ARN2 (Siderophore iron transporter ARN2) in Saccharomyces cerevisiae

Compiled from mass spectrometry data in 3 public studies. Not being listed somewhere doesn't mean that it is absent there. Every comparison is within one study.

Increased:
Saccharomyces cerevisiae cells grown in synthetic complete glucose medium | ups1Δ vs wild type | 2.2x (n=4)
vacuoles isolated from Saccharomyces cerevisiae cells | vps1 deletion vs wild type | quantified only in vps1 deletion (n=3)

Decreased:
Saccharomyces cerevisiae cells | 30 min recovery vs YPE growth, wild type | 4.4x (n=3)
Saccharomyces cerevisiae cells | 2 h recovery vs YPE growth, wild type | 4.3x (n=3)